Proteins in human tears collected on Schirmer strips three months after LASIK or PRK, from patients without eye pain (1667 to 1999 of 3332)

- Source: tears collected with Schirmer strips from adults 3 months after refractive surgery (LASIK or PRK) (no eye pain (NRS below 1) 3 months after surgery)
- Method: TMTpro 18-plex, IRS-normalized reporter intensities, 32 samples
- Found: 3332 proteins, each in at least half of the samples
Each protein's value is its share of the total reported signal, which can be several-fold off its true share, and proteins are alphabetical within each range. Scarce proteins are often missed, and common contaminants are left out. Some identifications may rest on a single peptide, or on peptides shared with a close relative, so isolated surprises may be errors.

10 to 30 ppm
gene name	name
A2ML1	Alpha-2-macroglobulin-like protein 1
AACS	Acetoacetyl-CoA synthetase
AASDHPPT	L-aminoadipate-semialdehyde dehydrogenase-phosphopantetheinyl transferase
ABHD11	sn-1-specific diacylglycerol lipase ABHD11
ACAP2	Arf-GAP with coiled-coil, ANK repeat and PH domain-containing protein 2
ACSL1	Long-chain-fatty-acid--CoA ligase 1
ACTR10	Actin-related protein 10
ADI1	Acireductone dioxygenase
ADRM1	Proteasomal ubiquitin receptor ADRM1
AGRN	Agrin
ANXA9	Annexin A9
APIP	Methylthioribulose-1-phosphate dehydratase
APOM	Apolipoprotein M
ARF5	ADP-ribosylation factor 5
ARFIP1	Arfaptin-1
ARHGAP17	Rho GTPase-activating protein 17
ARHGAP18	Rho GTPase-activating protein 18
ARHGEF1	Rho guanine nucleotide exchange factor 1
ARHGEF10L	Rho guanine nucleotide exchange factor 10-like protein
ARHGEF12	Rho guanine nucleotide exchange factor 12
ARHGEF16	Rho guanine nucleotide exchange factor 16
ARHGEF37	Rho guanine nucleotide exchange factor 37
ARL1	ADP-ribosylation factor-like protein 1
ARL8A	ADP-ribosylation factor-like protein 8A
ARL8B	ADP-ribosylation factor-like protein 8B
ARPC5L	Actin-related protein 2/3 complex subunit 5-like protein
ATG16L1	Autophagy-related protein 16-1
ATG3	Ubiquitin-like-conjugating enzyme ATG3
ATL3	Atlastin-3
ATOX1	Copper transport protein ATOX1
ATP2A3	Sarcoplasmic/endoplasmic reticulum calcium ATPase 3
ATP5IF1	ATPase inhibitor, mitochondrial
ATP5MG	ATP synthase F(0) complex subunit g, mitochondrial
ATP6AP2	Renin receptor
B3GALT5	Beta-1,3-galactosyltransferase 5
B3GNT3	N-acetyllactosaminide beta-1,3-N-acetylglucosaminyltransferase 3
B4GALT4	Beta-1,4-galactosyltransferase 4
B4GAT1	Beta-1,4-glucuronyltransferase 1
BABAM1	BRISC and BRCA1-A complex member 1
BAG6	Large proline-rich protein BAG6
BASP1	Brain acid soluble protein 1
BCAR1	Breast cancer anti-estrogen resistance protein 1
BIN1	Myc box-dependent-interacting protein 1
BPI	Bactericidal permeability-increasing protein
BTF3L4	Transcription factor BTF3 homolog 4
BUB3	Mitotic checkpoint protein BUB3
C11orf68	UPF0696 protein C11orf68
C1QA	Complement C1q subcomponent subunit A
C1QBP	Complement component 1 Q subcomponent-binding protein, mitochondrial
C4BPB	C4b-binding protein beta chain
CAMK2G	Calcium/calmodulin-dependent protein kinase type II subunit gamma
CASP4	Caspase-4
CBR3	Carbonyl reductase [NADPH] 3
CCDC22	Coiled-coil domain-containing protein 22
CCDC47	PAT complex subunit CCDC47
CCDC88B	Coiled-coil domain-containing protein 88B
CD177	CD177 antigen
CD47	Leukocyte surface antigen CD47
CDK6	Cyclin-dependent kinase 6
CDV3	Protein CDV3 homolog
CFD	Complement factor D
CHL1	Neural cell adhesion molecule L1-like protein
CLSTN1	Calsyntenin-1
CMAS	N-acylneuraminate cytidylyltransferase
CMPK2	UMP-CMP kinase 2, mitochondrial
CNBP	CCHC-type zinc finger nucleic acid binding protein
COPS8	COP9 signalosome complex subunit 8
CRISP3	Cysteine-rich secretory protein 3
CRKL	Crk-like protein
CSNK2A2	Casein kinase II subunit alpha'
CTSF	Cathepsin F
CUL1	Cullin-1
DCTN4	Dynactin subunit 4
DCUN1D1	DCN1-like protein 1
DDX6	Probable ATP-dependent RNA helicase DDX6
DEK	Protein DEK
DFFA	DNA fragmentation factor subunit alpha
DGLUCY	D-glutamate cyclase, mitochondrial
DHRS7	Dehydrogenase/reductase SDR family member 7
DIP2B	Disco-interacting protein 2 homolog B
DLAT	Dihydrolipoyllysine-residue acetyltransferase component of pyruvate dehydrogenase complex, mitochondrial
DLG1	Disks large homolog 1
DNAJB11	DnaJ homolog subfamily B member 11
DNAJB6	DnaJ homolog subfamily B member 6
DNAJC13	DnaJ homolog subfamily C member 13
DNAJC7	DnaJ homolog subfamily C member 7
DNM1L	Dynamin-1-like protein
DNPH1	5-hydroxymethyl-dUMP N-hydrolase
DPYSL3	Dihydropyrimidinase-related protein 3
DTX3L	E3 ubiquitin-protein ligase DTX3L
DYNLL2	Dynein light chain 2, cytoplasmic
DYNLT1	Dynein light chain Tctex-type 1
ECI1	Enoyl-CoA delta isomerase 1, mitochondrial
ECPAS	Proteasome adapter and scaffold protein ECM29
EEF2K	Eukaryotic elongation factor 2 kinase
EIF2B2	Translation initiation factor eIF2B subunit beta
EIF3G	Eukaryotic translation initiation factor 3 subunit G
EIF4A3	Eukaryotic initiation factor 4A-III
ENOSF1	Mitochondrial enolase superfamily member 1
EPS8	Epidermal growth factor receptor kinase substrate 8
ERGIC1	Endoplasmic reticulum-Golgi intermediate compartment protein 1
ERI3	ERI1 exoribonuclease 3
EXOC2	Exocyst complex component 2
EXOC5	Exocyst complex component 5
EXOC7	Exocyst complex component 7
FAM107B	Protein FAM107B
FAM120A	Constitutive coactivator of PPAR-gamma-like protein 1
FAM20A	Pseudokinase FAM20A
FBL	rRNA 2'-O-methyltransferase fibrillarin
FBLN2	Fibulin-2
FBP2	Fructose-1,6-bisphosphatase isozyme 2
FBXL8	F-box/LRR-repeat protein 8
FERMT3	Fermitin family homolog 3
FGGY	FGGY carbohydrate kinase domain-containing protein
FKBP2	Peptidyl-prolyl cis-trans isomerase FKBP2
FLOT2	Flotillin-2
FMOD	Fibromodulin
FNBP1	Formin-binding protein 1
FPGT	Fucose-1-phosphate guanylyltransferase
FUBP1	Far upstream element-binding protein 1
FUT3	3-galactosyl-N-acetylglucosaminide 4-alpha-L-fucosyltransferase FUT3
GABARAP	Gamma-aminobutyric acid receptor-associated protein
GALNT1	Polypeptide N-acetylgalactosaminyltransferase 1
GBP4	Guanylate-binding protein 4
GGA1	ADP-ribosylation factor-binding protein GGA1
GLA	Alpha-galactosidase A
GLB1	Beta-galactosidase
GLRX	Glutaredoxin-1
GORASP2	Golgi reassembly-stacking protein 2
GPCPD1	Glycerophosphocholine phosphodiesterase GPCPD1
GSTA4	Glutathione S-transferase A4
GUK1	Guanylate kinase
GUSB	Beta-glucuronidase
GYS1	Glycogen [starch] synthase, muscle
H1-3	Histone H1.3
H1-4	Histone H1.4
H2AX	Histone H2AX
HDDC2	5'-deoxynucleotidase HDDC2
HMGN4	High mobility group nucleosome-binding domain-containing protein 4
HNRNPDL	Heterogeneous nuclear ribonucleoprotein D-like
HNRNPF	Heterogeneous nuclear ribonucleoprotein F
HOOK3	Protein Hook homolog 3
HSPA4L	Heat shock 70 kDa protein 4L
IAH1	Isoamyl acetate-hydrolyzing esterase 1 homolog
IFI35	Interferon-induced 35 kDa protein
IFT25	Intraflagellar transport protein 25 homolog
IFT27	Intraflagellar transport protein 27 homolog
IGBP1	Immunoglobulin-binding protein 1
IGFBP5	Insulin-like growth factor-binding protein 5
IGFBP7	Insulin-like growth factor-binding protein 7
IGHV2-70	Immunoglobulin heavy variable 2-70
IGHV3-11	Immunoglobulin heavy variable 3-11
IGHV3-53	Immunoglobulin heavy variable 3-53
IGKV1-8	Immunoglobulin kappa variable 1-8
IGKV1D-13	Immunoglobulin kappa variable 1D-13
IGLV1-40	Immunoglobulin lambda variable 1-40
IGLV2-18	Immunoglobulin lambda variable 2-18
IGLV3-27	Immunoglobulin lambda variable 3-27
IL19	Interleukin-19
INPP4B	Inositol polyphosphate 4-phosphatase type II
INSR	Insulin receptor
IRF6	Interferon regulatory factor 6
ISG15	Ubiquitin-like protein ISG15
ITGAM	Integrin alpha-M
JMJD7	Bifunctional peptidase and (3S)-lysyl hydroxylase JMJD7
KDSR	3-ketodihydrosphingosine reductase
KLK14	Kallikrein-14
KPNA4	Importin subunit alpha-3
LANCL1	Glutathione S-transferase LANCL1
LBP	Lipopolysaccharide-binding protein
LFNG	Beta-1,3-N-acetylglucosaminyltransferase lunatic fringe
LGALSL	Galectin-related protein
LGMN	Legumain
LRATD2	Protein LRATD2
LRPPRC	Leucine-rich PPR motif-containing protein, mitochondrial
LYPD3	Ly6/PLAUR domain-containing protein 3
MAP1S	Microtubule-associated protein 1S
MAP2K4	Dual specificity mitogen-activated protein kinase kinase 4
MAPK13	Mitogen-activated protein kinase 13
MARK2	Serine/threonine-protein kinase MARK2
MBOAT7	Membrane-bound acylglycerophosphatidylinositol O-acyltransferase MBOAT7
MGST3	Glutathione S-transferase 3, mitochondrial
MOCS3	Adenylyltransferase and sulfurtransferase MOCS3
MSI2	RNA-binding protein Musashi homolog 2
MSRA	Mitochondrial peptide methionine sulfoxide reductase
MT2A	Metallothionein-2
MVB12A	Multivesicular body subunit 12A
NAA15	N-alpha-acetyltransferase 15, NatA auxiliary subunit
NADSYN1	Glutamine-dependent NAD(+) synthetase
NDUFS1	NADH-ubiquinone oxidoreductase 75 kDa subunit, mitochondrial
NDUFS2	NADH dehydrogenase [ubiquinone] iron-sulfur protein 2, mitochondrial
NDUFS3	NADH dehydrogenase [ubiquinone] iron-sulfur protein 3, mitochondrial
NEDD8	Ubiquitin-like protein NEDD8
NIPSNAP3A	Protein NipSnap homolog 3A
NOMO2	BOS complex subunit NOMO2
NONO	Non-POU domain-containing octamer-binding protein
NPLOC4	Nuclear protein localization protein 4 homolog
NUBP2	Cytosolic Fe-S cluster assembly factor NUBP2
NUCKS1	Nuclear ubiquitous casein and cyclin-dependent kinase substrate 1
NUDT15	Nucleotide triphosphate diphosphatase NUDT15
NUDT2	Bis(5'-nucleosyl)-tetraphosphatase [asymmetrical]
OGA	Protein O-GlcNAcase
OLFM4	Olfactomedin-4
OXR1	Oxidation resistance protein 1
PABPC4	Polyadenylate-binding protein 4
PAIP1	Polyadenylate-binding protein-interacting protein 1
PAK1	Serine/threonine-protein kinase PAK 1
PARVA	Alpha-parvin
PCYT2	Ethanolamine-phosphate cytidylyltransferase
PDE12	2',5'-phosphodiesterase 12
PDGFC	Platelet-derived growth factor C
PDPK1	3-phosphoinositide-dependent protein kinase 1
PEF1	Peflin
PFKFB2	6-phosphofructo-2-kinase/fructose-2,6-bisphosphatase 2
PGP	Glycerol-3-phosphate phosphatase
PGRMC1	Membrane-associated progesterone receptor component 1
PLA2G4A	Cytosolic phospholipase A2
PLD1	Phospholipase D1
PLEKHF2	Pleckstrin homology domain-containing family F member 2
PMVK	Phosphomevalonate kinase
PPIC	Peptidyl-prolyl cis-trans isomerase C
PPIF	Peptidyl-prolyl cis-trans isomerase F, mitochondrial
PPP1R2	Protein phosphatase inhibitor 2
PPP2CA	Serine/threonine-protein phosphatase 2A catalytic subunit alpha isoform
PPP2R5A	Serine/threonine-protein phosphatase 2A 56 kDa regulatory subunit alpha isoform
PPP6R2	Serine/threonine-protein phosphatase 6 regulatory subunit 2
PRKAB1	5'-AMP-activated protein kinase subunit beta-1
PRKACA	cAMP-dependent protein kinase catalytic subunit alpha
PRKAR1A	cAMP-dependent protein kinase type I-alpha regulatory subunit
PRPSAP2	Phosphoribosyl pyrophosphate synthase-associated protein 2
PRUNE1	Exopolyphosphatase PRUNE1
PRXL2B	Prostamide/prostaglandin F synthase
PSMG3	Proteasome assembly chaperone 3
PTK6	Protein-tyrosine kinase 6
PTPN13	Tyrosine-protein phosphatase non-receptor type 13
PTRHD1	Putative peptidyl-tRNA hydrolase PTRHD1
RAB21	Ras-related protein Rab-21
RAB35	Ras-related protein Rab-35
RAB3GAP2	Rab3 GTPase-activating protein non-catalytic subunit
RAD23A	UV excision repair protein RAD23 homolog A
RALA	Ras-related protein Ral-A
RALGAPB	Ral GTPase-activating protein subunit beta
RANGAP1	Ran GTPase-activating protein 1
RAP1A	Ras-related protein Rap-1A
RASA1	Ras GTPase-activating protein 1
RBKS	Ribokinase
RCC2	Protein RCC2
RCN2	Reticulocalbin-2
REL	Proto-oncogene c-Rel
RNASE7	Ribonuclease 7
RPA2	Replication protein A 32 kDa subunit
RPIA	Ribose-5-phosphate isomerase
RPL15	Large ribosomal subunit protein eL15
RPL32	Large ribosomal subunit protein eL32
RPL37A	Large ribosomal subunit protein eL43
RPL38	Large ribosomal subunit protein eL38
RPS27L	Ribosomal protein eS27-like
RPS28	Small ribosomal subunit protein eS28
RSU1	Ras suppressor protein 1
RTCA	RNA 3'-terminal phosphate cyclase
RWDD1	RWD domain-containing protein 1
SAR1A	Small COPII coat GTPase SAR1A
SAR1B	Small COPII coat GTPase SAR1B
SCAMP2	Secretory carrier-associated membrane protein 2
SCFD1	Sec1 family domain-containing protein 1
SCPEP1	Retinoid-inducible serine carboxypeptidase
SDC1	Syndecan-1
SDHC	Succinate dehydrogenase cytochrome b560 subunit, mitochondrial
SEC11A	Signal peptidase complex catalytic subunit SEC11A
SEC22B	Vesicle-trafficking protein SEC22b
SELENOF	Selenoprotein F
SEPTIN8	Septin-8
SERPINA5	Plasma serine protease inhibitor
SF3A3	Splicing factor 3A subunit 3
SF3B3	Splicing factor 3B subunit 3
SFPQ	Splicing factor, proline- and glutamine-rich
SH3BGRL2	SH3 domain-binding glutamic acid-rich-like protein 2
SHPK	Sedoheptulokinase
SLC15A2	Solute carrier family 15 member 2
SLC3A2	Amino acid transporter heavy chain SLC3A2
SLC44A4	Choline transporter-like protein 4
SMPD1	Sphingomyelin phosphodiesterase
SNRPB	Small nuclear ribonucleoprotein-associated proteins B and B'
SNX8	Sorting nexin-8
SNX9	Sorting nexin-9
SPCS2	Signal peptidase complex subunit 2
SPOCK3	Testican-3
SRP54	Signal recognition particle subunit SRP54
SRPRA	Signal recognition particle receptor subunit alpha
SRPRB	Signal recognition particle receptor subunit beta
SSBP1	Single-stranded DNA-binding protein, mitochondrial
ST3GAL4	CMP-N-acetylneuraminate-beta-galactosamide-alpha-2,3-sialyltransferase 4
STAT5A	Signal transducer and activator of transcription 5A
STK3	Serine/threonine-protein kinase 3
STT3B	Dolichyl-diphosphooligosaccharide--protein glycosyltransferase subunit STT3B
STUB1	E3 ubiquitin-protein ligase CHIP
SURF4	Surfeit locus protein 4
SYK	Tyrosine-protein kinase SYK
SYNGR2	Synaptogyrin-2
TAOK3	Serine/threonine-protein kinase TAO3
TAP1	Antigen peptide transporter 1
TAPBP	Tapasin
TBC1D17	TBC1 domain family member 17
TBC1D9B	TBC1 domain family member 9B
TBCD	Tubulin-specific chaperone D
TINAGL1	Tubulointerstitial nephritis antigen-like
TM9SF2	Transmembrane 9 superfamily member 2
TMEM43	Transmembrane protein 43
TMSB4X	Thymosin beta-4
TMX1	Thioredoxin-related transmembrane protein 1
TNKS1BP1	182 kDa tankyrase-1-binding protein
TNPO1	Transportin-1
TOLLIP	Toll-interacting protein
TOM1	Target of Myb1 membrane trafficking protein
TOR1AIP1	Torsin-1A-interacting protein 1
TPPP	Tubulin polymerization-promoting protein
TRA2B	Transformer-2 protein homolog beta
TRADD	Tumor necrosis factor receptor type 1-associated DEATH domain protein
TRAPPC3	Trafficking protein particle complex subunit 3
TRIM28	Transcription intermediary factor 1-beta
TTC1	Tetratricopeptide repeat protein 1
UAP1L1	UDP-N-acetylhexosamine pyrophosphorylase-like protein 1
UFM1	Ubiquitin-fold modifier 1
UQCRB	Cytochrome b-c1 complex subunit 7
UROD	Uroporphyrinogen decarboxylase
USP15	Ubiquitin carboxyl-terminal hydrolase 15
USP7	Ubiquitin carboxyl-terminal hydrolase 7
VAC14	Protein VAC14 homolog
VPS35L	VPS35 endosomal protein-sorting factor-like
VWA1	von Willebrand factor A domain-containing protein 1
WASF2	Actin-binding protein WASF2
XYLT1	Xylosyltransferase 1
YBX1	Y-box-binding protein 1